**MBG8.14 Inositol-1,4,5-trisphosphate 5-phosphatase, Arabidopsis thaliana**

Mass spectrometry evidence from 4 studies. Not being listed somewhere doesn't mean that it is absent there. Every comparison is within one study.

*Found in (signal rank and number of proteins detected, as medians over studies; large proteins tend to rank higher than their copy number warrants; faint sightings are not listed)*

  seed | rank 2200 of 7800 (1 study)
  seedling | rank 3500 of 6800 (1 study)
  whole plant | rank 6600 of 10000 (1 study)

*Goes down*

  imbibed (48 h) vs after-ripened seeds, monosomal fraction [seeds of Arabidopsis thaliana accession Col-0]: 3.9-fold (n=3)
  imbibed (48 h) vs after-ripened seeds, monosomal fraction [seeds of Arabidopsis thaliana accession Cvi-0]: 2-fold (n=3)